Cul1 (Cullin-1), Rattus norvegicus

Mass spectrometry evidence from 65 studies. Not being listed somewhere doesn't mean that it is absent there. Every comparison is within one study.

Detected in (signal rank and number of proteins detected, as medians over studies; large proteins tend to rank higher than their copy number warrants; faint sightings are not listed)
- neurointermediate lobe of pituitary — rank 600 of 7400 (2 studies, 480 to 720)
- heart primordium — rank 800 of 7200 (1 study)
- primitive heart tube — rank 860 of 7100 (1 study)
- spermatocytes — rank 710 of 4300 (1 study)
- spermatids — rank 730 of 4200 (1 study)
- Sertoli cells — rank 890 of 4400 (1 study)
- INS-1E cells — rank 1100 of 6300 (2 studies, 940 to 1200)
- right atrium — rank 1100 of 5700 (1 study)
- left atrium — rank 1100 of 5600 (1 study)
- right ventricle — rank 1100 of 5300 (1 study)
- oligodendrocyte precursor cells — rank 900 of 3400 (1 study)
- RCS cells — rank 900 of 3400 (1 study)
- cultured neuronal cells — rank 1200 of 6300 (1 study)
- frontal cortex — rank 1200 of 5800 (2 studies, 550 to 1800)
- hippocampus — rank 1100 of 4600 (8 studies, middle half 790 to 1400)
- left ventricle — rank 1200 of 5400 (1 study)
- cardiomyocytes — rank 1100 of 4000 (3 studies, 780 to 2400)
- cardiac fibroblasts — rank 990 of 2800 (1 study)
- medial amygdala — rank 1300 of 4500 (1 study)
- NR8383 cells — rank 1500 of 6000 (1 study)
- cortical neurons — rank 1400 of 4700 (1 study)
- cerebellar white matter — rank 1400 of 4900 (1 study)
- thymus — rank 1300 of 3800 (1 study)
- PC12 cells — rank 1400 of 3900 (1 study)
- INS-1 cells — rank 1600 of 5000 (1 study)
- astrocytes — rank 1400 of 3700 (1 study)
- cerebellum molecular layer — rank 1700 of 5100 (1 study)
- medial prefrontal cortex — rank 1600 of 4500 (1 study)
- neocortex — rank 1400 of 3300 (1 study)
- spinal cord — rank 2000 of 6700 (2 studies, 1500 to 2500)
- prostate — rank 1500 of 3900 (1 study)
- testis — rank 1900 of 5600 (1 study)
- cerebral cortex — rank 1600 of 3900 (1 study)
- heart — rank 1800 of 4600 (5 studies, 980 to 2700)
- heart left ventricle — rank 1600 of 3300 (4 studies, 780 to 2400)
- trigeminal ganglion — rank 2000 of 4800 (1 study)
- R28 cells — rank 1900 of 4200 (1 study)
- bone marrow mesenchymal stromal cells — rank 2500 of 7300 (1 study)
- nucleus accumbens — rank 2200 of 5900 (2 studies, 820 to 3600)
- skeletal muscle — rank 1700 of 3400 (1 study)
- kidney tubules — rank 2400 of 5900 (1 study)
- kidney — rank 2600 of 7300 (3 studies, 2200 to 2900)
- cardiomyocyte-neuron co-culture — rank 1500 of 2500 (1 study)
- brain — rank 1900 of 3600 (4 studies, 1300 to 2500)
- glomerulus — rank 2600 of 6200 (1 study)
- liver — rank 2000 of 3700 (7 studies, 900 to 2900)
- lung — rank 3100 of 7600 (2 studies, 2400 to 3700)
- submandibular gland — rank 3200 of 4700 (1 study)

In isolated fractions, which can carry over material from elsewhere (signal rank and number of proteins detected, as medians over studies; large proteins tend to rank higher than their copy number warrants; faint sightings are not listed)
- INS-1E cells, cytoplasm — rank 540 of 6800 (1 study)
- frontal cortex, synaptosomes — rank 720 of 6700 (1 study)
- L6 myoblasts, membranes — rank 780 of 6200 (1 study)

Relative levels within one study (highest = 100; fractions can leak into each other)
- fractions of INS-1E cells: cytoplasm 100, whole 31, nucleus 6, membranes 6

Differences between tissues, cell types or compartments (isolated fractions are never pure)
- femoral bone tissue of rats; defect callus with scaffold vs contralateral bone, diabetic rats, 21 days: 1.6× lower (n=4)
- Rattus norvegicus INS-1E cells; cytoplasm vs total lysate: 2.5× higher (n=3)
- Rattus norvegicus INS-1E cells; membrane fraction vs total lysate: 6.3× lower (n=3)
- Rattus norvegicus INS-1E cells; nucleus vs total lysate: 5.2× lower (n=3)